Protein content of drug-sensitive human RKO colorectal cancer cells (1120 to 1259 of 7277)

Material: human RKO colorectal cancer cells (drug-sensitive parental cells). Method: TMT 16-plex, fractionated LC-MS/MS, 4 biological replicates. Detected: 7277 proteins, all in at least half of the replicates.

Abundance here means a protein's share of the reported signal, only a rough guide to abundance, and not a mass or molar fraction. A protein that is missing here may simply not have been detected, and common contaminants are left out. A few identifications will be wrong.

{"Rank": 1120, "Gene": "RAB2A", "Protein id": "P61019", "Name": "Ras-related protein Rab-2A", "Share (%)": 0.017}
{"Rank": 1121, "Gene": "EEF1E1", "Protein id": "O43324", "Name": "Eukaryotic translation elongation factor 1 epsilon-1", "Share (%)": 0.017}
{"Rank": 1122, "Gene": "FKBP8", "Protein id": "Q14318", "Name": "Peptidyl-prolyl cis-trans isomerase FKBP8", "Share (%)": 0.017}
{"Rank": 1123, "Gene": "SPR", "Protein id": "P35270", "Name": "Sepiapterin reductase", "Share (%)": 0.017}
{"Rank": 1124, "Gene": "MSH2", "Protein id": "P43246", "Name": "DNA mismatch repair protein Msh2", "Share (%)": 0.017}
{"Rank": 1125, "Gene": "MRPS9", "Protein id": "P82933", "Name": "Small ribosomal subunit protein uS9m", "Share (%)": 0.017}
{"Rank": 1126, "Gene": "LBR", "Protein id": "Q14739", "Name": "Delta(14)-sterol reductase LBR", "Share (%)": 0.017}
{"Rank": 1127, "Gene": "GTF2F1", "Protein id": "P35269", "Name": "General transcription factor IIF subunit 1", "Share (%)": 0.017}
{"Rank": 1128, "Gene": "PSMB4", "Protein id": "P28070", "Name": "Proteasome subunit beta type-4", "Share (%)": 0.017}
{"Rank": 1129, "Gene": "OGDH", "Protein id": "Q02218", "Name": "2-oxoglutarate dehydrogenase complex component E1", "Share (%)": 0.017}
{"Rank": 1130, "Gene": "DYNC1LI1", "Protein id": "Q9Y6G9", "Name": "Cytoplasmic dynein 1 light intermediate chain 1", "Share (%)": 0.017}
{"Rank": 1131, "Gene": "HNRNPH2", "Protein id": "P55795", "Name": "Heterogeneous nuclear ribonucleoprotein H2", "Share (%)": 0.017}
{"Rank": 1132, "Gene": "KDM1A", "Protein id": "O60341", "Name": "Lysine-specific histone demethylase 1A", "Share (%)": 0.017}
{"Rank": 1133, "Gene": "BRIX1", "Protein id": "Q8TDN6", "Name": "Ribosome biogenesis protein BRX1 homolog", "Share (%)": 0.017}
{"Rank": 1134, "Gene": "G3BP2", "Protein id": "Q9UN86", "Name": "Ras GTPase-activating protein-binding protein 2", "Share (%)": 0.017}
{"Rank": 1135, "Gene": "SAR1A", "Protein id": "Q9NR31", "Name": "Small COPII coat GTPase SAR1A", "Share (%)": 0.017}
{"Rank": 1136, "Gene": "NUP50", "Protein id": "Q9UKX7", "Name": "Nuclear pore complex protein Nup50", "Share (%)": 0.017}
{"Rank": 1137, "Gene": "COPS5", "Protein id": "Q92905", "Name": "COP9 signalosome complex subunit 5", "Share (%)": 0.017}
{"Rank": 1138, "Gene": "CDV3", "Protein id": "Q9UKY7", "Name": "Protein CDV3 homolog", "Share (%)": 0.017}
{"Rank": 1139, "Gene": "TNPO1", "Protein id": "Q92973", "Name": "Transportin-1", "Share (%)": 0.017}
{"Rank": 1140, "Gene": "GRWD1", "Protein id": "Q9BQ67", "Name": "Glutamate-rich WD repeat-containing protein 1", "Share (%)": 0.017}
{"Rank": 1141, "Gene": "TPD52", "Protein id": "P55327", "Name": "Tumor protein D52", "Share (%)": 0.017}
{"Rank": 1142, "Gene": "PLPBP", "Protein id": "O94903", "Name": "Pyridoxal phosphate homeostasis protein", "Share (%)": 0.017}
{"Rank": 1143, "Gene": "POLR1A", "Protein id": "O95602", "Name": "DNA-directed RNA polymerase I subunit RPA1", "Share (%)": 0.017}
{"Rank": 1144, "Gene": "RPS15", "Protein id": "P62841", "Name": "Small ribosomal subunit protein uS19", "Share (%)": 0.017}
{"Rank": 1145, "Gene": "IMPA1", "Protein id": "P29218", "Name": "Inositol monophosphatase 1", "Share (%)": 0.017}
{"Rank": 1146, "Gene": "CLIP1", "Protein id": "P30622", "Name": "CAP-Gly domain-containing linker protein 1", "Share (%)": 0.017}
{"Rank": 1147, "Gene": "IDE", "Protein id": "P14735", "Name": "Insulin-degrading enzyme", "Share (%)": 0.017}
{"Rank": 1148, "Gene": "NDUFA8", "Protein id": "P51970", "Name": "NADH dehydrogenase [ubiquinone] 1 alpha subcomplex subunit 8", "Share (%)": 0.017}
{"Rank": 1149, "Gene": "DHRS7", "Protein id": "Q9Y394", "Name": "Dehydrogenase/reductase SDR family member 7", "Share (%)": 0.017}
{"Rank": 1150, "Gene": "THUMPD1", "Protein id": "Q9NXG2", "Name": "THUMP domain-containing protein 1", "Share (%)": 0.017}
{"Rank": 1151, "Gene": "GDI1", "Protein id": "P31150", "Name": "Rab GDP dissociation inhibitor alpha", "Share (%)": 0.017}
{"Rank": 1152, "Gene": "AATF", "Protein id": "Q9NY61", "Name": "Protein AATF", "Share (%)": 0.017}
{"Rank": 1153, "Gene": "VPS35", "Protein id": "Q96QK1", "Name": "Vacuolar protein sorting-associated protein 35", "Share (%)": 0.017}
{"Rank": 1154, "Gene": "GPT2", "Protein id": "Q8TD30", "Name": "Alanine aminotransferase 2", "Share (%)": 0.017}
{"Rank": 1155, "Gene": "SPRY4", "Protein id": "Q9C004", "Name": "Protein sprouty homolog 4", "Share (%)": 0.017}
{"Rank": 1156, "Gene": "UGGT1", "Protein id": "Q9NYU2", "Name": "UDP-glucose:glycoprotein glucosyltransferase 1", "Share (%)": 0.017}
{"Rank": 1157, "Gene": "ARHGEF1", "Protein id": "Q92888", "Name": "Rho guanine nucleotide exchange factor 1", "Share (%)": 0.017}
{"Rank": 1158, "Gene": "NCLN", "Protein id": "Q969V3", "Name": "BOS complex subunit NCLN", "Share (%)": 0.017}
{"Rank": 1159, "Gene": "TRA2A", "Protein id": "Q13595", "Name": "Transformer-2 protein homolog alpha", "Share (%)": 0.017}
{"Rank": 1160, "Gene": "CUL4A", "Protein id": "Q13619", "Name": "Cullin-4A", "Share (%)": 0.017}
{"Rank": 1161, "Gene": "RBM3", "Protein id": "P98179", "Name": "RNA-binding protein 3", "Share (%)": 0.017}
{"Rank": 1162, "Gene": "DHX16", "Protein id": "O60231", "Name": "Pre-mRNA-splicing factor ATP-dependent RNA helicase DHX16", "Share (%)": 0.017}
{"Rank": 1163, "Gene": "DCPS", "Protein id": "Q96C86", "Name": "m7GpppX diphosphatase", "Share (%)": 0.017}
{"Rank": 1164, "Gene": "HMOX2", "Protein id": "P30519", "Name": "Heme oxygenase 2", "Share (%)": 0.017}
{"Rank": 1165, "Gene": "FLOT2", "Protein id": "Q14254", "Name": "Flotillin-2", "Share (%)": 0.017}
{"Rank": 1166, "Gene": "XPO7", "Protein id": "Q9UIA9", "Name": "Exportin-7", "Share (%)": 0.016}
{"Rank": 1167, "Gene": "KIF3C", "Protein id": "O14782", "Name": "Kinesin-like protein KIF3C", "Share (%)": 0.016}
{"Rank": 1168, "Gene": "YLPM1", "Protein id": "P49750", "Name": "YLP motif-containing protein 1", "Share (%)": 0.016}
{"Rank": 1169, "Gene": "SLTM", "Protein id": "Q9NWH9", "Name": "SAFB-like transcription modulator", "Share (%)": 0.016}
{"Rank": 1170, "Gene": "BZW2", "Protein id": "Q9Y6E2", "Name": "eIF5-mimic protein 1", "Share (%)": 0.016}
{"Rank": 1171, "Gene": "PI4K2A", "Protein id": "Q9BTU6", "Name": "Phosphatidylinositol 4-kinase type 2-alpha", "Share (%)": 0.016}
{"Rank": 1172, "Gene": "FAM50A", "Protein id": "Q14320", "Name": "Protein FAM50A", "Share (%)": 0.016}
{"Rank": 1173, "Gene": "PEPD", "Protein id": "P12955", "Name": "Xaa-Pro dipeptidase", "Share (%)": 0.016}
{"Rank": 1174, "Gene": "OGFR", "Protein id": "Q9NZT2", "Name": "Opioid growth factor receptor", "Share (%)": 0.016}
{"Rank": 1175, "Gene": "STAT1", "Protein id": "P42224", "Name": "Signal transducer and activator of transcription 1-alpha/beta", "Share (%)": 0.016}
{"Rank": 1176, "Gene": "YTHDC1", "Protein id": "Q96MU7", "Name": "YTH domain-containing protein 1", "Share (%)": 0.016}
{"Rank": 1177, "Gene": "RTN4", "Protein id": "Q9NQC3", "Name": "Reticulon-4", "Share (%)": 0.016}
{"Rank": 1178, "Gene": "MDN1", "Protein id": "Q9NU22", "Name": "Midasin", "Share (%)": 0.016}
{"Rank": 1179, "Gene": "TNKS1BP1", "Protein id": "Q9C0C2", "Name": "182 kDa tankyrase-1-binding protein", "Share (%)": 0.016}
{"Rank": 1180, "Gene": "HSPA14", "Protein id": "Q0VDF9", "Name": "Heat shock 70 kDa protein 14", "Share (%)": 0.016}
{"Rank": 1181, "Gene": "NIFK", "Protein id": "Q9BYG3", "Name": "MKI67 FHA domain-interacting nucleolar phosphoprotein", "Share (%)": 0.016}
{"Rank": 1182, "Gene": "RANBP3", "Protein id": "Q9H6Z4", "Name": "Ran-binding protein 3", "Share (%)": 0.016}
{"Rank": 1183, "Gene": "UTP20", "Protein id": "O75691", "Name": "Small subunit processome component 20 homolog", "Share (%)": 0.016}
{"Rank": 1184, "Gene": "GATAD2A", "Protein id": "Q86YP4", "Name": "Transcriptional repressor p66-alpha", "Share (%)": 0.016}
{"Rank": 1185, "Gene": "BOP1", "Protein id": "Q14137", "Name": "Ribosome biogenesis protein BOP1", "Share (%)": 0.016}
{"Rank": 1186, "Gene": "ZNF622", "Protein id": "Q969S3", "Name": "Cytoplasmic 60S subunit biogenesis factor ZNF622", "Share (%)": 0.016}
{"Rank": 1187, "Gene": "MYH14", "Protein id": "Q7Z406", "Name": "Myosin-14", "Share (%)": 0.016}
{"Rank": 1188, "Gene": "RAD21", "Protein id": "O60216", "Name": "Double-strand-break repair protein rad21 homolog", "Share (%)": 0.016}
{"Rank": 1189, "Gene": "SLC25A24", "Protein id": "Q6NUK1", "Name": "Mitochondrial adenyl nucleotide antiporter SLC25A24", "Share (%)": 0.016}
{"Rank": 1190, "Gene": "SAMHD1", "Protein id": "Q9Y3Z3", "Name": "Deoxynucleoside triphosphate triphosphohydrolase SAMHD1", "Share (%)": 0.016}
{"Rank": 1191, "Gene": "ATP5MG", "Protein id": "O75964", "Name": "ATP synthase F(0) complex subunit g, mitochondrial", "Share (%)": 0.016}
{"Rank": 1192, "Gene": "TBCB", "Protein id": "Q99426", "Name": "Tubulin-folding cofactor B", "Share (%)": 0.016}
{"Rank": 1193, "Gene": "DIAPH1", "Protein id": "O60610", "Name": "Protein diaphanous homolog 1", "Share (%)": 0.016}
{"Rank": 1194, "Gene": "PLOD3", "Protein id": "O60568", "Name": "Multifunctional procollagen lysine hydroxylase and glycosyltransferase LH3", "Share (%)": 0.016}
{"Rank": 1195, "Gene": "ACOX1", "Protein id": "Q15067", "Name": "Peroxisomal acyl-coenzyme A oxidase 1", "Share (%)": 0.016}
{"Rank": 1196, "Gene": "WDR3", "Protein id": "Q9UNX4", "Name": "WD repeat-containing protein 3", "Share (%)": 0.016}
{"Rank": 1197, "Gene": "GET3", "Protein id": "O43681", "Name": "ATPase GET3", "Share (%)": 0.016}
{"Rank": 1198, "Gene": "SH3BGRL3", "Protein id": "Q9H299", "Name": "SH3 domain-binding glutamic acid-rich-like protein 3", "Share (%)": 0.016}
{"Rank": 1199, "Gene": "NUP133", "Protein id": "Q8WUM0", "Name": "Nuclear pore complex protein Nup133", "Share (%)": 0.016}
{"Rank": 1200, "Gene": "GNL2", "Protein id": "Q13823", "Name": "Nucleolar GTP-binding protein 2", "Share (%)": 0.016}
{"Rank": 1201, "Gene": "AIMP1", "Protein id": "Q12904", "Name": "Aminoacyl tRNA synthase complex-interacting multifunctional protein 1", "Share (%)": 0.016}
{"Rank": 1202, "Gene": "TRIP10", "Protein id": "Q15642", "Name": "Cdc42-interacting protein 4", "Share (%)": 0.016}
{"Rank": 1203, "Gene": "VPS4A", "Protein id": "Q9UN37", "Name": "Vacuolar protein sorting-associated protein 4A", "Share (%)": 0.016}
{"Rank": 1204, "Gene": "CD2AP", "Protein id": "Q9Y5K6", "Name": "CD2-associated protein", "Share (%)": 0.016}
{"Rank": 1205, "Gene": "ATP6V1A", "Protein id": "P38606", "Name": "V-type proton ATPase catalytic subunit A", "Share (%)": 0.016}
{"Rank": 1206, "Gene": "GFUS", "Protein id": "Q13630", "Name": "GDP-L-fucose synthase", "Share (%)": 0.016}
{"Rank": 1207, "Gene": "COPS4", "Protein id": "Q9BT78", "Name": "COP9 signalosome complex subunit 4", "Share (%)": 0.016}
{"Rank": 1208, "Gene": "PSMB7", "Protein id": "Q99436", "Name": "Proteasome subunit beta type-7", "Share (%)": 0.016}
{"Rank": 1209, "Gene": "TASOR2", "Protein id": "Q5VWN6", "Name": "Protein TASOR 2", "Share (%)": 0.016}
{"Rank": 1210, "Gene": "LUZP1", "Protein id": "Q86V48", "Name": "Leucine zipper protein 1", "Share (%)": 0.016}
{"Rank": 1211, "Gene": "PDS5B", "Protein id": "Q9NTI5", "Name": "Sister chromatid cohesion protein PDS5 homolog B", "Share (%)": 0.016}
{"Rank": 1212, "Gene": "DRG1", "Protein id": "Q9Y295", "Name": "Developmentally-regulated GTP-binding protein 1", "Share (%)": 0.016}
{"Rank": 1213, "Gene": "QSOX2", "Protein id": "Q6ZRP7", "Name": "Sulfhydryl oxidase 2", "Share (%)": 0.016}
{"Rank": 1214, "Gene": "SMU1", "Protein id": "Q2TAY7", "Name": "WD40 repeat-containing protein SMU1", "Share (%)": 0.016}
{"Rank": 1215, "Gene": "UBE2V1", "Protein id": "Q13404", "Name": "Ubiquitin-conjugating enzyme E2 variant 1", "Share (%)": 0.016}
{"Rank": 1216, "Gene": "ARHGEF2", "Protein id": "Q92974", "Name": "Rho guanine nucleotide exchange factor 2", "Share (%)": 0.016}
{"Rank": 1217, "Gene": "PRDX3", "Protein id": "P30048", "Name": "Thioredoxin-dependent peroxide reductase, mitochondrial", "Share (%)": 0.016}
{"Rank": 1218, "Gene": "CIAPIN1", "Protein id": "Q6FI81", "Name": "Anamorsin", "Share (%)": 0.016}
{"Rank": 1219, "Gene": "NCBP1", "Protein id": "Q09161", "Name": "Nuclear cap-binding protein subunit 1", "Share (%)": 0.015}
{"Rank": 1220, "Gene": "AGO2", "Protein id": "Q9UKV8", "Name": "Protein argonaute-2", "Share (%)": 0.015}
{"Rank": 1221, "Gene": "SFXN1", "Protein id": "Q9H9B4", "Name": "Sideroflexin-1", "Share (%)": 0.015}
{"Rank": 1222, "Gene": "BTF3L4", "Protein id": "Q96K17", "Name": "Transcription factor BTF3 homolog 4", "Share (%)": 0.015}
{"Rank": 1223, "Gene": "SUCLA2", "Protein id": "Q9P2R7", "Name": "Succinate--CoA ligase [ADP-forming] subunit beta, mitochondrial", "Share (%)": 0.015}
{"Rank": 1224, "Gene": "SAMM50", "Protein id": "Q9Y512", "Name": "Sorting and assembly machinery component 50 homolog", "Share (%)": 0.015}
{"Rank": 1225, "Gene": "AASDHPPT", "Protein id": "Q9NRN7", "Name": "L-aminoadipate-semialdehyde dehydrogenase-phosphopantetheinyl transferase", "Share (%)": 0.015}
{"Rank": 1226, "Gene": "H1-0", "Protein id": "P07305", "Name": "Histone H1.0", "Share (%)": 0.015}
{"Rank": 1227, "Gene": "CLINT1", "Protein id": "Q14677", "Name": "Clathrin interactor 1", "Share (%)": 0.015}
{"Rank": 1228, "Gene": "HDHD5", "Protein id": "Q9BXW7", "Name": "Haloacid dehalogenase-like hydrolase domain-containing 5", "Share (%)": 0.015}
{"Rank": 1229, "Gene": "SUPT5H", "Protein id": "O00267", "Name": "Transcription elongation factor SPT5", "Share (%)": 0.015}
{"Rank": 1230, "Gene": "STK4", "Protein id": "Q13043", "Name": "Serine/threonine-protein kinase 4", "Share (%)": 0.015}
{"Rank": 1231, "Gene": "MOGS", "Protein id": "Q13724", "Name": "Mannosyl-oligosaccharide glucosidase", "Share (%)": 0.015}
{"Rank": 1232, "Gene": "LRRFIP1", "Protein id": "Q32MZ4", "Name": "Leucine-rich repeat flightless-interacting protein 1", "Share (%)": 0.015}
{"Rank": 1233, "Gene": "ADISSP", "Protein id": "Q9GZN8", "Name": "Adipose-secreted signaling protein", "Share (%)": 0.015}
{"Rank": 1234, "Gene": "ACADS", "Protein id": "P16219", "Name": "Short-chain specific acyl-CoA dehydrogenase, mitochondrial", "Share (%)": 0.015}
{"Rank": 1235, "Gene": "GPKOW", "Protein id": "Q92917", "Name": "G-patch domain and KOW motifs-containing protein", "Share (%)": 0.015}
{"Rank": 1236, "Gene": "UCHL5", "Protein id": "Q9Y5K5", "Name": "Ubiquitin carboxyl-terminal hydrolase isozyme L5", "Share (%)": 0.015}
{"Rank": 1237, "Gene": "HAT1", "Protein id": "O14929", "Name": "Histone acetyltransferase type B catalytic subunit", "Share (%)": 0.015}
{"Rank": 1238, "Gene": "OTUD6B", "Protein id": "Q8N6M0", "Name": "Deubiquitinase OTUD6B", "Share (%)": 0.015}
{"Rank": 1239, "Gene": "ARHGAP1", "Protein id": "Q07960", "Name": "Rho GTPase-activating protein 1", "Share (%)": 0.015}
{"Rank": 1240, "Gene": "CYFIP1", "Protein id": "Q7L576", "Name": "Cytoplasmic FMR1-interacting protein 1", "Share (%)": 0.015}
{"Rank": 1241, "Gene": "TBL3", "Protein id": "Q12788", "Name": "Transducin beta-like protein 3", "Share (%)": 0.015}
{"Rank": 1242, "Gene": "SEC22B", "Protein id": "O75396", "Name": "Vesicle-trafficking protein SEC22b", "Share (%)": 0.015}
{"Rank": 1243, "Gene": "MICOS13", "Protein id": "Q5XKP0", "Name": "MICOS complex subunit MIC13", "Share (%)": 0.015}
{"Rank": 1244, "Gene": "UQCRFS1", "Protein id": "P47985", "Name": "Cytochrome b-c1 complex subunit Rieske, mitochondrial", "Share (%)": 0.015}
{"Rank": 1245, "Gene": "DDX27", "Protein id": "Q96GQ7", "Name": "Probable ATP-dependent RNA helicase DDX27", "Share (%)": 0.015}
{"Rank": 1246, "Gene": "GEMIN5", "Protein id": "Q8TEQ6", "Name": "Gem-associated protein 5", "Share (%)": 0.015}
{"Rank": 1247, "Gene": "CSTF1", "Protein id": "Q05048", "Name": "Cleavage stimulation factor subunit 1", "Share (%)": 0.015}
{"Rank": 1248, "Gene": "UTP15", "Protein id": "Q8TED0", "Name": "U3 small nucleolar RNA-associated protein 15 homolog", "Share (%)": 0.015}
{"Rank": 1249, "Gene": "EFL1", "Protein id": "Q7Z2Z2", "Name": "Elongation factor-like GTPase 1", "Share (%)": 0.015}
{"Rank": 1250, "Gene": "TMF1", "Protein id": "P82094", "Name": "TATA element modulatory factor", "Share (%)": 0.015}
{"Rank": 1251, "Gene": "PRPSAP2", "Protein id": "O60256", "Name": "Phosphoribosyl pyrophosphate synthase-associated protein 2", "Share (%)": 0.015}
{"Rank": 1252, "Gene": "NOP14", "Protein id": "P78316", "Name": "Nucleolar protein 14", "Share (%)": 0.015}
{"Rank": 1253, "Gene": "FAM98B", "Protein id": "Q52LJ0", "Name": "Protein FAM98B", "Share (%)": 0.015}
{"Rank": 1254, "Gene": "UMPS", "Protein id": "P11172", "Name": "Uridine 5'-monophosphate synthase", "Share (%)": 0.015}
{"Rank": 1255, "Gene": "SLC25A6", "Protein id": "P12236", "Name": "ADP/ATP translocase 3", "Share (%)": 0.015}
{"Rank": 1256, "Gene": "RAC1", "Protein id": "P63000", "Name": "Ras-related C3 botulinum toxin substrate 1", "Share (%)": 0.015}
{"Rank": 1257, "Gene": "BOLA2", "Protein id": "Q9H3K6", "Name": "BolA-like protein 2", "Share (%)": 0.015}
{"Rank": 1258, "Gene": "AHCYL1", "Protein id": "O43865", "Name": "S-adenosylhomocysteine hydrolase-like protein 1", "Share (%)": 0.015}
{"Rank": 1259, "Gene": "STT3A", "Protein id": "P46977", "Name": "Dolichyl-diphosphooligosaccharide--protein glycosyltransferase subunit STT3A", "Share (%)": 0.015}